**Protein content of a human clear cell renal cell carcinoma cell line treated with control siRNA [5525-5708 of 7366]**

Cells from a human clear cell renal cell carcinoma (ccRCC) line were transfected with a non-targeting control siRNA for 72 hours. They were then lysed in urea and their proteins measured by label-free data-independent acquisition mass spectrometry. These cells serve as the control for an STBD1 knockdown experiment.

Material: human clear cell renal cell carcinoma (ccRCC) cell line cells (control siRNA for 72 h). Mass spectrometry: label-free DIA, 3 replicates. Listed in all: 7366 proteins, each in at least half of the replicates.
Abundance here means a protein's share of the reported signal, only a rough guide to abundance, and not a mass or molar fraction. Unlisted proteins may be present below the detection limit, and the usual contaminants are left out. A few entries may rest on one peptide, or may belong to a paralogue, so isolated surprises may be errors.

| rank | gene | accession | protein | amount (ppm) | found in |
| --- | --- | --- | --- | --- | --- |
| 5525 | RNF185 | Q96GF1 | E3 ubiquitin-protein ligase RNF185 | 6.6 | 3/3 |
| 5526 | NHSL3 | Q9P206 | NHS-like protein 3 | 6.6 | 3/3 |
| 5527 | CFAP276 | Q5T5A4 | Cilia- and flagella-associated protein 276 | 6.6 | 3/3 |
| 5528 | TAMM41 | Q96BW9 | Phosphatidate cytidylyltransferase, mitochondrial | 6.6 | 3/3 |
| 5529 | LMBRD2 | Q68DH5 | G-protein coupled receptor-associated protein LMBRD2 | 6.6 | 3/3 |
| 5530 | ADAM12 | O43184 | Disintegrin and metalloproteinase domain-containing protein 12 | 6.6 | 3/3 |
| 5531 | RPUSD3 | Q6P087 | Mitochondrial mRNA pseudouridine synthase RPUSD3 | 6.6 | 3/3 |
| 5532 | CHAF1B | Q13112 | Chromatin assembly factor 1 subunit B | 6.6 | 3/3 |
| 5533 | TAPBPL | Q9BX59 | Tapasin-related protein | 6.6 | 3/3 |
| 5534 | NFRKB | Q6P4R8 | Nuclear factor related to kappa-B-binding protein | 6.6 | 3/3 |
| 5535 | NME6 | O75414 | Nucleoside diphosphate kinase 6 | 6.6 | 3/3 |
| 5536 | NISCH | Q9Y2I1 | Nischarin | 6.6 | 3/3 |
| 5537 | CTCF | P49711 | Transcriptional repressor CTCF | 6.6 | 3/3 |
| 5538 | HIRIP3 | Q9BW71 | HIRA-interacting protein 3 | 6.6 | 3/3 |
| 5539 | LGALSL | Q3ZCW2 | Galectin-related protein | 6.6 | 3/3 |
| 5540 | CRTC2 | Q53ET0 | CREB-regulated transcription coactivator 2 | 6.6 | 3/3 |
| 5541 | AGTPBP1 | Q9UPW5 | Cytosolic carboxypeptidase 1 | 6.6 | 3/3 |
| 5542 | PRDM10 | Q9NQV6 | PR domain zinc finger protein 10 | 6.6 | 3/3 |
| 5543 | NUDT16L1 | Q9BRJ7 | Tudor-interacting repair regulator protein | 6.6 | 3/3 |
| 5544 | ARHGEF35/ARHGEF5 | A5YM69 | Rho guanine nucleotide exchange factor 35 | 6.6 | 3/3 |
| 5545 | ABCD1 | P33897 | ATP-binding cassette sub-family D member 1 | 6.6 | 3/3 |
| 5546 | ZNF830 | Q96NB3 | Zinc finger protein 830 | 6.6 | 3/3 |
| 5547 | KIAA0930 | Q6ICG6 | Uncharacterized protein KIAA0930 | 6.6 | 3/3 |
| 5548 | USP3 | Q9Y6I4 | Ubiquitin carboxyl-terminal hydrolase 3 | 6.6 | 3/3 |
| 5549 | DCAF11 | Q8TEB1 | DDB1- and CUL4-associated factor 11 | 6.6 | 3/3 |
| 5550 | RPUSD4 | Q96CM3 | Pseudouridylate synthase RPUSD4, mitochondrial | 6.6 | 3/3 |
| 5551 | MZT2A | Q6P582 | Mitotic-spindle organizing protein 2A | 6.6 | 3/3 |
| 5552 | RAB3IL1 | Q8TBN0 | Guanine nucleotide exchange factor for Rab-3A | 6.5 | 3/3 |
| 5553 | LSM5 | Q9Y4Y9 | U6 snRNA-associated Sm-like protein LSm5 | 6.5 | 3/3 |
| 5554 | TCF20 | Q9UGU0 | Transcription factor 20 | 6.5 | 3/3 |
| 5555 | ITGB5 | P18084 | Integrin beta-5 | 6.5 | 3/3 |
| 5556 | SLC35A3 | Q9Y2D2 | UDP-N-acetylglucosamine transporter | 6.5 | 3/3 |
| 5557 | SMC5 | Q8IY18 | Structural maintenance of chromosomes protein 5 | 6.5 | 3/3 |
| 5558 | PI4KB | Q9UBF8 | Phosphatidylinositol 4-kinase beta | 6.5 | 3/3 |
| 5559 | BCKDHB | P21953 | 2-oxoisovalerate dehydrogenase subunit beta, mitochondrial | 6.5 | 3/3 |
| 5560 | DGUOK | Q16854 | Deoxyguanosine kinase, mitochondrial | 6.5 | 3/3 |
| 5561 | FKBP7 | Q9Y680 | Peptidyl-prolyl cis-trans isomerase FKBP7 | 6.5 | 3/3 |
| 5562 | HAS3 | O00219 | Hyaluronan synthase 3 | 6.5 | 3/3 |
| 5563 | WDR81 | Q562E7 | WD repeat-containing protein 81 | 6.5 | 3/3 |
| 5564 | TMEM165 | Q9HC07 | Putative divalent cation/proton antiporter TMEM165 | 6.5 | 3/3 |
| 5565 | MTMR2 | Q13614 | Phosphatidylinositol-3,5-bisphosphate 3-phosphatase MTMR2 | 6.5 | 3/3 |
| 5566 | GPS2 | Q13227 | G protein pathway suppressor 2 | 6.5 | 3/3 |
| 5567 | SMAD4 | Q13485 | Mothers against decapentaplegic homolog 4 | 6.5 | 3/3 |
| 5568 | CENPF | P49454 | Centromere protein F | 6.5 | 3/3 |
| 5569 | TIMM17A | Q99595 | Mitochondrial import inner membrane translocase subunit Tim17-A | 6.5 | 3/3 |
| 5570 | RBM41 | Q96IZ5 | RNA-binding protein 41 | 6.5 | 3/3 |
| 5571 | PRPF39 | Q86UA1 | Pre-mRNA-processing factor 39 | 6.5 | 3/3 |
| 5572 | Q6ZMK1 | Q6ZMK1 |  | 6.5 | 3/3 |
| 5573 | ARHGAP23 | Q9P227 | Rho GTPase-activating protein 23 | 6.5 | 3/3 |
| 5574 | ANKRD52 | Q8NB46 | Serine/threonine-protein phosphatase 6 regulatory ankyrin repeat subunit C | 6.5 | 3/3 |
| 5575 | PARG | Q86W56 | Poly(ADP-ribose) glycohydrolase | 6.4 | 3/3 |
| 5576 | CLCN3/CLCN5 | P51790 | H(+)/Cl(-) exchange transporter 3 | 6.4 | 3/3 |
| 5577 | CCNYL1 | Q8N7R7 | Cyclin-Y-like protein 1 | 6.4 | 3/3 |
| 5578 | LPIN3 | Q9BQK8 | Phosphatidate phosphatase LPIN3 | 6.4 | 3/3 |
| 5579 | THNSL1 | Q8IYQ7 | Threonine synthase-like 1 | 6.4 | 3/3 |
| 5580 | LAMA4 | Q16363 | Laminin subunit alpha-4 | 6.4 | 3/3 |
| 5581 | NCOA4 | Q13772 | Nuclear receptor coactivator 4 | 6.4 | 3/3 |
| 5582 | MGAT4B | Q9UQ53 | Alpha-1,3-mannosyl-glycoprotein 4-beta-N-acetylglucosaminyltransferase B | 6.4 | 3/3 |
| 5583 | MGLL | Q99685 | Monoglyceride lipase | 6.4 | 3/3 |
| 5584 | MTCL1 | Q9Y4B5 | Microtubule cross-linking factor 1 | 6.4 | 3/3 |
| 5585 | ACP6 | Q9NPH0 | Lysophosphatidic acid phosphatase type 6 | 6.4 | 3/3 |
| 5586 | RASSF7 | Q02833 | Ras association domain-containing protein 7 | 6.4 | 3/3 |
| 5587 | GINS2 | Q9Y248 | DNA replication complex GINS protein PSF2 | 6.4 | 3/3 |
| 5588 | DPAGT1 | Q9H3H5 | UDP-N-acetylglucosamine--dolichyl-phosphate N-acetylglucosaminephosphotransferase | 6.4 | 3/3 |
| 5589 | CCDC71L | Q8N9Z2 | Coiled-coil domain-containing protein 71L | 6.4 | 3/3 |
| 5590 | COQ10B | Q9H8M1 | Coenzyme Q-binding protein COQ10 homolog B, mitochondrial | 6.4 | 3/3 |
| 5591 | IGSF8 | Q969P0 | Immunoglobulin superfamily member 8 | 6.4 | 3/3 |
| 5592 | DNTTIP1 | Q9H147 | Deoxynucleotidyltransferase terminal-interacting protein 1 | 6.4 | 3/3 |
| 5593 | CD58 | P19256 | Lymphocyte function-associated antigen 3 | 6.3 | 3/3 |
| 5594 | LAMC2 | Q13753 | Laminin subunit gamma-2 | 6.3 | 3/3 |
| 5595 | KLC4 | Q9NSK0 | Kinesin light chain 4 | 6.3 | 3/3 |
| 5596 | CHMP4C | Q96CF2 | Charged multivesicular body protein 4c | 6.3 | 3/3 |
| 5597 | USP46 | P62068 | Ubiquitin carboxyl-terminal hydrolase 46 | 6.3 | 3/3 |
| 5598 | TSEN54 | Q7Z6J9 | tRNA-splicing endonuclease subunit Sen54 | 6.3 | 3/3 |
| 5599 | YEATS4 | O95619 | YEATS domain-containing protein 4 | 6.3 | 3/3 |
| 5600 | SIRT6 | Q8N6T7 | NAD-dependent protein deacylase sirtuin-6 | 6.3 | 3/3 |
| 5601 | KLHDC4 | Q8TBB5 | Kelch domain-containing protein 4 | 6.3 | 3/3 |
| 5602 | ROR1 | Q01973 | Inactive tyrosine-protein kinase transmembrane receptor ROR1 | 6.3 | 3/3 |
| 5603 | MTG2 | Q9H4K7 | Mitochondrial ribosome-associated GTPase 2 | 6.3 | 3/3 |
| 5604 | NHLRC3 | Q5JS37 | NHL repeat-containing protein 3 | 6.3 | 3/3 |
| 5605 | KIFAP3 | Q92845 | Kinesin-associated protein 3 | 6.3 | 3/3 |
| 5606 | GUF1 | Q8N442 | Translation factor GUF1, mitochondrial | 6.3 | 3/3 |
| 5607 | LRP2 | P98164 | Low-density lipoprotein receptor-related protein 2 | 6.3 | 3/3 |
| 5608 | HLA-DPB1 | P04440 | HLA class II histocompatibility antigen, DP beta 1 chain | 6.3 | 3/3 |
| 5609 | DDX55 | Q8NHQ9 | ATP-dependent RNA helicase DDX55 | 6.3 | 3/3 |
| 5610 | COL4A1 | P02462 | Collagen alpha-1(IV) chain | 6.3 | 3/3 |
| 5611 | TOR1A | O14656 | Torsin-1A | 6.3 | 3/3 |
| 5612 | ZFYVE21 | Q9BQ24 | Zinc finger FYVE domain-containing protein 21 | 6.3 | 3/3 |
| 5613 | EHD3 | Q9NZN3 | EH domain-containing protein 3 | 6.3 | 3/3 |
| 5614 | DNASE1L1 | P49184 | Deoxyribonuclease-1-like 1 | 6.3 | 3/3 |
| 5615 | ASB1 | Q9Y576 | Ankyrin repeat and SOCS box protein 1 | 6.3 | 3/3 |
| 5616 | RALGAPB | Q86X10 | Ral GTPase-activating protein subunit beta | 6.3 | 3/3 |
| 5617 | SSBP4 | Q9BWG4 | Single-stranded DNA-binding protein 4 | 6.3 | 3/3 |
| 5618 | TRAPPC12 | Q8WVT3 | Trafficking protein particle complex subunit 12 | 6.3 | 3/3 |
| 5619 | PPP3CC | P48454 | Serine/threonine-protein phosphatase 2B catalytic subunit gamma isoform | 6.3 | 3/3 |
| 5620 | TNFRSF1A | P19438 | Tumor necrosis factor receptor superfamily member 1A | 6.3 | 3/3 |
| 5621 | SPC24 | Q8NBT2 | Kinetochore protein Spc24 | 6.3 | 3/3 |
| 5622 | RAPGEF6 | Q8TEU7 | Rap guanine nucleotide exchange factor 6 | 6.3 | 3/3 |
| 5623 | ZFAND1 | Q8TCF1 | AN1-type zinc finger protein 1 | 6.3 | 3/3 |
| 5624 | S1PR1 | P21453 | Sphingosine 1-phosphate receptor 1 | 6.2 | 3/3 |
| 5625 | CASP7 | P55210 | Caspase-7 | 6.2 | 3/3 |
| 5626 | RAB2B | Q8WUD1 | Ras-related protein Rab-2B | 6.2 | 3/3 |
| 5627 | TMEM41A | Q96HV5 | Transmembrane protein 41A | 6.2 | 3/3 |
| 5628 | SDHC | Q99643 | Succinate dehydrogenase cytochrome b560 subunit, mitochondrial | 6.2 | 3/3 |
| 5629 | ZDHHC18 | Q9NUE0 | Palmitoyltransferase ZDHHC18 | 6.2 | 3/3 |
| 5630 | SLC27A1 | Q6PCB7 | Long-chain fatty acid transport protein 1 | 6.2 | 3/3 |
| 5631 | MFN1 | Q8IWA4 | Mitofusin-1 | 6.2 | 3/3 |
| 5632 | HOPX | Q9BPY8 | Homeodomain-only protein | 6.2 | 3/3 |
| 5633 | TLE1 | Q04724 | Transducin-like enhancer protein 1 | 6.2 | 3/3 |
| 5634 | NEIL2 | Q969S2 | Endonuclease 8-like 2 | 6.2 | 3/3 |
| 5635 | FAM20B | O75063 | Glycosaminoglycan xylosylkinase | 6.2 | 3/3 |
| 5636 | GABPB1 | Q06547 | GA-binding protein subunit beta-1 | 6.2 | 3/3 |
| 5637 | VGLL4 | Q14135 | Transcription cofactor vestigial-like protein 4 | 6.2 | 3/3 |
| 5638 | AGAP1 | Q9UPQ3 | Arf-GAP with GTPase, ANK repeat and PH domain-containing protein 1 | 6.2 | 3/3 |
| 5639 | STXBP5 | Q5T5C0 | Syntaxin-binding protein 5 | 6.2 | 3/3 |
| 5640 | HAUS4 | Q9H6D7 | HAUS augmin-like complex subunit 4 | 6.2 | 3/3 |
| 5641 | GPC1 | P35052 | Glypican-1 | 6.2 | 3/3 |
| 5642 | ARHGAP5 | Q13017 | Rho GTPase-activating protein 5 | 6.2 | 3/3 |
| 5643 | CHRAC1 | Q9NRG0 | Chromatin accessibility complex protein 1 | 6.2 | 3/3 |
| 5644 | FAM234A | Q9H0X4 | Protein FAM234A | 6.2 | 3/3 |
| 5645 | PARP10 | Q53GL7 | Protein mono-ADP-ribosyltransferase PARP10 | 6.2 | 3/3 |
| 5646 | ABCC3/ABCC1 | O15438 | ATP-binding cassette sub-family C member 3 | 6.2 | 3/3 |
| 5647 | CAMLG | P49069 | Guided entry of tail-anchored proteins factor CAMLG | 6.2 | 3/3 |
| 5648 | ESS2 | Q96DF8 | Splicing factor ESS-2 homolog | 6.2 | 3/3 |
| 5649 | TUBGCP5 | Q96RT8 | Gamma-tubulin complex component 5 | 6.1 | 3/3 |
| 5650 | FIG4 | Q92562 | Polyphosphoinositide phosphatase | 6.1 | 3/3 |
| 5651 | VTI1A | Q96AJ9 | Vesicle transport through interaction with t-SNAREs homolog 1A | 6.1 | 3/3 |
| 5652 | NADK | O95544 | NAD kinase | 6.1 | 3/3 |
| 5653 | ARHGEF12 | Q9NZN5 | Rho guanine nucleotide exchange factor 12 | 6.1 | 3/3 |
| 5654 | CCNY | Q8ND76 | Cyclin-Y | 6.1 | 3/3 |
| 5655 | CUEDC2 | Q9H467 | CUE domain-containing protein 2 | 6.1 | 3/3 |
| 5656 | OSBPL7 | Q9BZF2 | Oxysterol-binding protein-related protein 7 | 6.1 | 2/3 |
| 5657 | ASF1A | Q9Y294 | Histone chaperone ASF1A | 6.1 | 3/3 |
| 5658 | WNT5A/WNT5B | P41221 | Protein Wnt-5a | 6.1 | 3/3 |
| 5659 | BCAS3 | Q9H6U6 | BCAS3 microtubule associated cell migration factor | 6.1 | 3/3 |
| 5660 | FCHSD1 | Q86WN1 | F-BAR and double SH3 domains protein 1 | 6.1 | 3/3 |
| 5661 | ARAP3 | Q8WWN8 | Arf-GAP with Rho-GAP domain, ANK repeat and PH domain-containing protein 3 | 6.1 | 3/3 |
| 5662 | SBF1 | O95248 | Myotubularin-related protein 5 | 6.1 | 3/3 |
| 5663 | DYRK1A | Q13627 | Dual specificity tyrosine-phosphorylation-regulated kinase 1A | 6.1 | 3/3 |
| 5664 | PLAAT3 | P53816 | Phospholipase A and acyltransferase 3 | 6.1 | 3/3 |
| 5665 | PUSL1 | Q8N0Z8 | tRNA pseudouridine synthase-like 1 | 6.1 | 3/3 |
| 5666 | ZMAT2 | Q96NC0 | Zinc finger matrin-type protein 2 | 6.1 | 3/3 |
| 5667 | FAM167A | Q96KS9 | Protein FAM167A | 6.1 | 3/3 |
| 5668 | TEFM | Q96QE5 | Transcription elongation factor, mitochondrial | 6.1 | 3/3 |
| 5669 | GALM | Q96C23 | Galactose mutarotase | 6.1 | 3/3 |
| 5670 | YBEY | P58557 | Endoribonuclease YbeY | 6.1 | 3/3 |
| 5671 | CIC | Q96RK0 | Protein capicua homolog | 6.1 | 3/3 |
| 5672 | NSMCE2 | Q96MF7 | E3 SUMO-protein ligase NSE2 | 6.1 | 3/3 |
| 5673 | BPTF | Q12830 | Nucleosome-remodeling factor subunit BPTF | 6.1 | 3/3 |
| 5674 | SLC44A2 | Q8IWA5 | Choline transporter-like protein 2 | 6.1 | 3/3 |
| 5675 | ADAM19 | Q9H013 | Disintegrin and metalloproteinase domain-containing protein 19 | 6.1 | 3/3 |
| 5676 | DUSP14 | O95147 | Dual specificity protein phosphatase 14 | 6.1 | 3/3 |
| 5677 | KLHL42 | Q9P2K6 | Kelch-like protein 42 | 6 | 3/3 |
| 5678 | CSNK1G2/CSNK1G1/CSNK1G3 | P78368 | Casein kinase I isoform gamma-2 | 6 | 3/3 |
| 5679 | HEMK2 | Q9Y5N5 | Methyltransferase HEMK2 | 6 | 3/3 |
| 5680 | TMEM168 | Q9H0V1 | Transmembrane protein 168 | 6 | 3/3 |
| 5681 | SPP1 | P10451 | Osteopontin | 6 | 3/3 |
| 5682 | GTPBP6 | O43824 | Putative GTP-binding protein 6 | 6 | 3/3 |
| 5683 | MICAL2 | O94851 | [F-actin]-monooxygenase MICAL2 | 6 | 3/3 |
| 5684 | GGCX | P38435 | Vitamin K-dependent gamma-carboxylase | 6 | 3/3 |
| 5685 | COQ3 | Q9NZJ6 | Ubiquinone biosynthesis O-methyltransferase, mitochondrial | 6 | 3/3 |
| 5686 | PIEZO1 | Q92508 | Piezo-type mechanosensitive ion channel component 1 | 6 | 3/3 |
| 5687 | PARS2 | Q7L3T8 | Probable proline--tRNA ligase, mitochondrial | 6 | 3/3 |
| 5688 | TEPSIN | Q96N21 | AP-4 complex accessory subunit Tepsin | 6 | 3/3 |
| 5689 | RPAP2 | Q8IXW5 | Putative RNA polymerase II subunit B1 CTD phosphatase RPAP2 | 6 | 3/3 |
| 5690 | FZD2 | Q14332 | Frizzled-2 | 6 | 3/3 |
| 5691 | NUSAP1 | Q9BXS6 | Nucleolar and spindle-associated protein 1 | 6 | 3/3 |
| 5692 | XPA | P23025 | DNA repair protein complementing XP-A cells | 6 | 3/3 |
| 5693 | ANK2 | Q01484 | Ankyrin-2 | 5.9 | 3/3 |
| 5694 | SMARCAL1 | Q9NZC9 | SWI/SNF-related matrix-associated actin-dependent regulator of chromatin subfamily A-like protein 1 | 5.9 | 3/3 |
| 5695 | MYCBP2 | O75592 | E3 ubiquitin-protein ligase MYCBP2 | 5.9 | 3/3 |
| 5696 | SH2D5 | Q6ZV89 | SH2 domain-containing protein 5 | 5.9 | 3/3 |
| 5697 | NSD2 | O96028 | Histone-lysine N-methyltransferase NSD2 | 5.9 | 3/3 |
| 5698 | SP1 | P08047 | Transcription factor Sp1 | 5.9 | 3/3 |
| 5699 | ST7 | Q9NRC1 | Suppressor of tumorigenicity 7 protein | 5.9 | 3/3 |
| 5700 | TWSG1 | Q9GZX9 | Twisted gastrulation protein homolog 1 | 5.9 | 3/3 |
| 5701 | INS-IGF2/INS | F8WCM5 | Insulin, isoform 2 | 5.9 | 3/3 |
| 5702 | ERCC4 | Q92889 | DNA repair endonuclease XPF | 5.9 | 3/3 |
| 5703 | MAEA | Q7L5Y9 | E3 ubiquitin-protein transferase MAEA | 5.9 | 3/3 |
| 5704 | ARRB1 | P49407 | Beta-arrestin-1 | 5.9 | 3/3 |
| 5705 | FAM111A | Q96PZ2 | Serine protease FAM111A | 5.9 | 3/3 |
| 5706 | ABITRAM | Q9NX38 | Protein Abitram | 5.9 | 3/3 |
| 5707 | PTCD1 | O75127 | Pentatricopeptide repeat-containing protein 1, mitochondrial | 5.9 | 3/3 |
| 5708 | FAIM | Q9NVQ4 | Fas apoptotic inhibitory molecule 1 | 5.9 | 3/3 |